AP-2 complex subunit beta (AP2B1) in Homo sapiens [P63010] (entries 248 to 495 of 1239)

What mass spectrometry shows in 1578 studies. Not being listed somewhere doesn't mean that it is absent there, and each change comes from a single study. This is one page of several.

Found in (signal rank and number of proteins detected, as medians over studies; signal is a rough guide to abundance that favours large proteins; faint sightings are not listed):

- NT2-D1 cells: #480 of 4800 (1 study)
- astrocytes (Homo sapiens with Human immunodeficiency virus 1 with Severe acute respiratory syndrome coronavirus 2): #510 of 5600 (1 study)
- memory T cells: #510 of 5500 (1 study)
- spinal cord: #200 of 820 (1 study)
- OE19 cells: #390 of 3200 (1 study)
- SK-N-BE(2) cells: #560 of 6600 (2 studies, 440 to 680)
- iPSC-derived endothelial cells: #570 of 6700 (1 study)
- lymphoma cell lines: #660 of 9100 (1 study)
- BT-20 cells: #540 of 6000 (2 studies, 160 to 920)
- cerebellar cortex: #240 of 1100 (2 studies, 170 to 300)
- UPMD2 cells: #390 of 3200 (1 study)
- RD cells (Homo sapiens with Enterovirus A71): #360 of 2600 (1 study)
- meningioma: #280 of 1600 (2 studies, 190 to 380)
- liver microtissues: #260 of 1300 (1 study)
- dermal microvascular endothelial cells: #580 of 6700 (2 studies, 420 to 740)
- MNT-1 cells: #540 of 5800 (2 studies, 530 to 540)
- ERα-CALUX cells: #490 of 4700 (1 study)
- blood outgrowth endothelial cells: #650 of 8300 (1 study)
- 3D intestinal model (Homo sapiens with Entamoeba histolytica): #250 of 1200 (1 study)
- bone marrow mesenchymal stem cells: #450 of 4000 (3 studies, 360 to 950)
- NCH82 cells: #370 of 2600 (1 study)
- neutrophils: #390 of 2900 (5 studies, 220 to 1400)
- medulla oblongata: #390 of 2900 (1 study)
- cardiac endothelial cells: #670 of 8400 (1 study)
- pericytes (Homo sapiens with Severe acute respiratory syndrome coronavirus 2): #590 of 6500 (1 study)
- liver endothelial cells: #670 of 8400 (1 study)
- A1847 cells: #480 of 4400 (1 study)
- ARPE-19 cells: #590 of 6600 (2 studies, 490 to 700)
- SK-N-SH cells (Homo sapiens with Severe acute respiratory syndrome coronavirus 2): #500 of 4600 (1 study)
- VM-Cub-1 cells: #360 of 2400 (1 study)
- 1411H cells: #340 of 2100 (1 study)
- aortic endothelial cells: #580 of 6100 (2 studies, 300 to 860)
- CD8+ CAR-T cells: #590 of 6400 (1 study)
- induced pluripotent stem cells: #620 of 7000 (20 studies, middle half 400 to 840)
- SK-N-SH cells (Homo sapiens with West Nile virus): #420 of 3200 (1 study)
- bile duct: #500 of 4600 (1 study)
- subplate: #210 of 830 (1 study)
- mammary epithelial and breast cancer cell lines: #490 of 4300 (1 study)
- endothelial colony forming cells: #690 of 8300 (1 study)
- HEK293T cells (Homo sapiens with Severe acute respiratory syndrome coronavirus 2): #540 of 5200 (1 study)
- H9 embryonic stem cells: #510 of 4600 (1 study)
- cultured adipocytes: #580 of 6000 (1 study)
- entorhinal cortex: #520 of 4800 (1 study)
- RD cells: #660 of 7700 (2 studies, 440 to 890)
- MOLT-4 cells: #560 of 5600 (2 studies, 530 to 600)
- bone marrow mesenchymal progenitor cells: #440 of 3500 (1 study)
- iPSC-derived astrocytes (Homo sapiens with JC polyomavirus): #660 of 7600 (1 study)
- epidermal keratinocytes: #420 of 2900 (3 studies, 190 to 2200)
- MIA PaCa-2 cells: #550 of 5100 (13 studies, middle half 400 to 600)
- kidney endothelial cells: #710 of 8500 (1 study)
- AML blasts: #590 of 5800 (2 studies, 360 to 810)
- endometrial stromal cells: #280 of 1300 (1 study)
- Calu-3 cells (Homo sapiens with Severe acute respiratory syndrome coronavirus 2): #670 of 7400 (4 studies, 380 to 870)
- OVCAR-8 cells: #600 of 6000 (3 studies, 380 to 990)
- Panc-1 cells: #570 of 5300 (9 studies, middle half 450 to 670)
- sonicate fluid: #410 of 2700 (1 study)
- HFF-1 cells (Homo sapiens with Monkeypox virus): #430 of 3000 (1 study)
- NUGC cells: #370 of 2200 (1 study)
- Purkinje cells: #460 of 3400 (1 study)
- trophectoderm-like cells: #730 of 8600 (1 study)
- EGI-1 cells: #600 of 5800 (1 study)
- testicular peritubular cells: #400 of 2600 (2 studies, 380 to 420)
- KGN cells: #510 of 4100 (3 studies, 260 to 540)
- SEM cells: #720 of 8100 (1 study)
- OV81.2 cells: #680 of 7200 (1 study)
- HCT116 cells: #560 of 4900 (33 studies, middle half 440 to 850)
- U-87 MG cells: #580 of 5200 (4 studies, 420 to 760)
- lung endothelial cells: #740 of 8500 (1 study)
- IMR-90 cells: #690 of 7500 (1 study)
- QH cells: #480 of 3500 (1 study)
- thoracic aorta: #670 of 6800 (1 study)
- giant cell tumor of bone cells: #680 of 7000 (1 study)
- red blood cells: #230 of 800 (4 studies, 200 to 260)
- MDA-MB-231-LM2 cells: #610 of 5600 (1 study)
- OE33 cells: #550 of 4600 (2 studies, 470 to 630)
- PeTa cells: #500 of 3700 (1 study)
- Caki-2 cells: #380 of 2100 (2 studies, 370 to 380)
- brain capillary: #160 of 390 (1 study)
- RCC4 cells: #660 of 6300 (1 study)
- Hs68 cells: #280 of 1200 (1 study)
- T24 cells: #670 of 6400 (2 studies, 320 to 1000)
- striatum: #240 of 840 (1 study)
- 3D intestinal model: #280 of 1100 (1 study)
- glioma stem cells: #700 of 7000 (3 studies, 290 to 1100)
- kidney tubulointerstitium: #690 of 6800 (1 study)
- 92-1 cells: #460 of 2900 (1 study)
- CD8+ T cell clones: #450 of 2800 (1 study)
- 1BR3-hTERT cells: #730 of 7400 (1 study)
- MCF7 and T47D cells: #730 of 7400 (1 study)
- HCC827 cells: #570 of 4500 (2 studies, 430 to 710)
- RT-112 cells: #440 of 2600 (1 study)
- 1321N1 cells: #890 of 11000 (1 study)
- WPMY-1 cells: #480 of 3100 (1 study)
- brain endothelial cells: #800 of 8500 (1 study)
- induced regulatory T cells: #510 of 3500 (1 study)
- HPAF-II cells: #540 of 3800 (2 studies, 390 to 680)
- PC-3 and PC-3M cells: #440 of 2600 (1 study)
- cardiac fibroblasts: #490 of 3200 (2 studies, 280 to 700)
- ovarian clear cell carcinoma cells: #680 of 6100 (1 study)
- stem cell-derived cardiomyocyte aggregates: #550 of 4000 (1 study)
- keratinocytes: #560 of 4100 (6 studies, 310 to 710)
- colon mucosa: #500 of 3300 (3 studies, 480 to 750)
- DLD-1 cells: #540 of 3800 (9 studies, middle half 430 to 750)
- peripheral blood leukocytes: #560 of 4100 (1 study)
- MelJuSo cells: #630 of 5000 (2 studies, 400 to 850)
- activated CD4+ T cells: #520 of 3400 (1 study)
- A431 cells: #690 of 6200 (4 studies, 490 to 3000)
- cancer cell lines: #740 of 6900 (2 studies, 290 to 1200)
- H226 cells: #500 of 3100 (1 study)
- ABC-1 cells: #510 of 3300 (1 study)
- Jurkat cells: #670 of 5600 (17 studies, middle half 520 to 1000)
- Huh7 cells (Homo sapiens with Severe acute respiratory syndrome coronavirus 2): #680 of 5900 (2 studies, 650 to 720)
- ECRF24 cells: #510 of 3300 (1 study)
- CD4+ T cells: #640 of 5200 (4 studies, 430 to 870)
- H441 cells: #780 of 7600 (3 studies, 490 to 950)
- ACHN cells: #530 of 3400 (1 study)
- Huh1 cells: #690 of 5900 (2 studies, 200 to 1200)
- SeAx cells: #530 of 3500 (1 study)
- CD4+CCR6+ T cells: #640 of 5000 (1 study)
- BT12 cells: #440 of 2400 (1 study)
- A673 cells: #700 of 5900 (2 studies, 630 to 760)
- HUVEC-CS cells: #700 of 5900 (1 study)
- cartilage chondrocytes: #510 of 3100 (1 study)
- SW480 cells: #740 of 6500 (9 studies, middle half 540 to 820)
- skin tumor: #740 of 6500 (1 study)
- A431/CCKBR cells: #540 of 3500 (1 study)
- hematopoietic stem cells: #540 of 3500 (1 study)
- SNU-C5 cells (Homo sapiens with Escherichia coli): #880 of 9100 (1 study)
- GP2d cells: #740 of 6200 (1 study)
- articular chondrocytes: #590 of 4000 (2 studies, 380 to 800)
- blood: #440 of 2200 (2 studies, 320 to 550)
- HAP1 cells: #760 of 6700 (10 studies, middle half 570 to 980)
- ReN-derived astrocytes: #450 of 2300 (1 study)
- pancreatic tumor epithelium: #530 of 3200 (1 study)
- thymus: #520 of 3100 (1 study)
- KM12SM cells: #770 of 6700 (1 study)
- LOUCY cells: #570 of 3600 (1 study)
- T47D cells: #620 of 4300 (8 studies, middle half 510 to 760)
- umbilical vein endothelial cells: #610 of 4100 (6 studies, 330 to 1100)
- pancreatic tumor stroma: #410 of 1900 (1 study)
- JSQ-3 cells: #540 of 3300 (1 study)
- cerebellar white matter: #280 of 890 (1 study)
- pancreatic cancer cells: #750 of 6300 (3 studies, 510 to 820)
- adrenal gland: #750 of 6300 (3 studies, 570 to 830)
- kidney: #520 of 3000 (9 studies, middle half 500 to 810)
- THP-1 macrophages: #660 of 4800 (9 studies, middle half 470 to 880)
- HepAD38 cells: #640 of 4400 (1 study)
- SiHa cells: #360 of 1400 (1 study)
- RKO cells: #700 of 5200 (9 studies, middle half 560 to 980)
- LS180 cells: #1000 of 11000 (1 study)
- hCMEC/D3 cells: #710 of 5500 (2 studies, 550 to 880)
- pancreatic neuroendocrine neoplasm: #810 of 7000 (1 study)
- glioblastoma stem cells: #520 of 2900 (2 studies, 250 to 790)
- T-REx-293 cells: #810 of 7100 (2 studies, 340 to 1300)
- chorionic villi: #330 of 1100 (2 studies, 190 to 460)
- osteosarcoma cells: #810 of 7100 (1 study)
- glioblastoma: #570 of 3400 (8 studies, middle half 430 to 820)
- umbilical cord blood: #450 of 2200 (1 study)
- H1299 cells: #830 of 7300 (3 studies, 740 to 1900)
- K562 cells: #740 of 5900 (24 studies, middle half 540 to 910)
- U1 cells (Homo sapiens with Human immunodeficiency virus 1): #780 of 6400 (1 study)
- SW48 cells: #560 of 3400 (1 study)
- NCM460 cells: #360 of 1300 (1 study)
- SNU-C5 cells: #870 of 8000 (1 study)
- Huh7 cells (Homo sapiens with SARS coronavirus): #780 of 6500 (1 study)
- RH36 cells: #640 of 4300 (1 study)
- frontal lobe: #530 of 3000 (1 study)
- LP-1 cells: #880 of 8100 (1 study)
- A375 cells: #730 of 5500 (15 studies, middle half 550 to 1000)
- intrahepatic cholangiocarcinoma cell lines: #510 of 2700 (1 study)
- glomerulus: #400 of 1600 (6 studies, 190 to 630)
- brain organoids (Homo sapiens with Oropouche virus): #710 of 5200 (1 study)
- limbal epithelial stem cells: #630 of 4100 (1 study)
- SH-SY5Y cells: #830 of 7100 (15 studies, middle half 360 to 1100)
- differentiated neurons: #560 of 3200 (1 study)
- head and neck squamous cell carcinoma tumor: #950 of 9200 (1 study)
- cortical neurons: #460 of 2200 (1 study)
- NALM-6 cells: #890 of 8100 (1 study)
- LS174T cells: #680 of 4700 (2 studies, 490 to 870)
- patient-derived glioblastoma cells: #630 of 4100 (1 study)
- induced hepatocytes: #760 of 5900 (1 study)
- HSB-2 cells: #570 of 3300 (1 study)
- Calu-3 cells: #860 of 7400 (2 studies, 810 to 900)
- Huh7 cells: #840 of 7200 (11 studies, middle half 660 to 1100)
- CD4+ CAR-T cells: #710 of 5100 (1 study)
- MV4-11 cells: #790 of 6300 (6 studies, 560 to 1300)
- MCF7 cells: #640 of 4100 (38 studies, middle half 530 to 880)
- Capan-2 cells: #490 of 2400 (3 studies, 300 to 630)
- CCRF-CEM cells: #600 of 3600 (1 study)
- iPSC-derived midbrain dopaminergic neurons: #820 of 6800 (2 studies, 470 to 1200)
- neural progenitor cells: #760 of 5700 (5 studies, 200 to 1700)
- cartilage: #250 of 620 (1 study)
- VCaP cells: #790 of 6300 (2 studies, 560 to 1000)
- SCaBER cells: #740 of 5400 (1 study)
- pheochromocytoma cells: #600 of 3600 (1 study)
- OPM-2 cells: #910 of 8100 (1 study)
- LGG275 astrocytoma cells: #730 of 5300 (1 study)
- ChiPS4 cells: #630 of 3900 (1 study)
- iPSC-derived cardiomyocytes: #690 of 4600 (8 studies, middle half 470 to 920)
- Huh7 xenograft tumor (Homo sapiens with Mus musculus): #670 of 4400 (1 study)
- ALL-SIL cells: #580 of 3300 (1 study)
- KM12C cells: #840 of 6800 (1 study)
- EBC-1 cells: #720 of 5000 (2 studies, 480 to 960)
- PL45 cells: #510 of 2500 (1 study)
- metastatic tumor: #470 of 2100 (1 study)
- BT40 cells: #700 of 4600 (1 study)
- right atrium: #740 of 5200 (2 studies, 650 to 840)
- SCC61 cells: #590 of 3300 (1 study)
- HK-2 cells (Homo sapiens with Severe acute respiratory syndrome coronavirus 2): #680 of 4300 (1 study)
- PEER cells: #600 of 3400 (1 study)
- high-grade glioma: #610 of 3500 (2 studies, 520 to 700)
- umbilical artery: #230 of 500 (1 study)
- CD3+ T cells: #580 of 3100 (1 study)
- RPMI-8226 cells: #810 of 6200 (2 studies, 780 to 850)
- AGS cells: #750 of 5300 (3 studies, 670 to 810)
- NUGC-4 cells: #500 of 2300 (1 study)
- conventional CD4+ T cells: #570 of 3000 (1 study)
- hepatic progenitor cells: #600 of 3400 (1 study)
- lung: #580 of 3100 (9 studies, middle half 470 to 840)
- SET-2 cells: #800 of 5900 (1 study)
- MEG-01 cells: #890 of 7300 (2 studies, 710 to 1100)
- neuroepithelial stem cells: #600 of 3200 (1 study)
- astrocytes: #660 of 4000 (3 studies, 360 to 830)
- neuroblastoma cells: #500 of 2300 (2 studies, 450 to 560)
- pancreatic ductal adenocarcinoma cells: #400 of 1400 (1 study)
- HPAC cells: #520 of 2400 (3 studies, 240 to 730)
- cytotrophoblast progenitor cells: #570 of 2900 (1 study)
- MKN cells: #500 of 2200 (1 study)
- A549-ACE2 cells (Homo sapiens with Severe acute respiratory syndrome-related coronavirus): #800 of 5700 (1 study)
- MDA-MB-435 cells: #480 of 2000 (1 study)
- MCF10A cells: #620 of 3400 (11 studies, middle half 480 to 910)
- Ishikawa cells: #780 of 5400 (2 studies, 360 to 1200)
- colorectal tumor: #680 of 4000 (5 studies, 500 to 960)
- SQ20B cells: #600 of 3200 (1 study)
- synovial fibroblasts: #680 of 4100 (2 studies, 180 to 1200)
- MKN45 cells: #530 of 2400 (1 study)
- KG-1a cells: #830 of 6000 (1 study)
- metastatic pancreatic ductal adenocarcinoma tumor: #890 of 7000 (1 study)
- SK-HEP-1 cells: #650 of 3600 (1 study)
- brain microvascular endothelial cells: #750 of 4900 (5 studies, 480 to 930)
- SK-MEL-28 cells: #900 of 7000 (2 studies, 690 to 1100)
- nasal mucosa: #530 of 2400 (2 studies, 480 to 580)
- organotypic epidermis: #880 of 6700 (1 study)
- naive pluripotent stem cells: #710 of 4300 (1 study)
- SUIT-2 cells: #520 of 2300 (2 studies, 480 to 560)
- CuFi-5 cells: #660 of 3700 (1 study)
- P12-ICHIKAWA cells: #630 of 3300 (1 study)
- meninges: #570 of 2800 (2 studies, 160 to 980)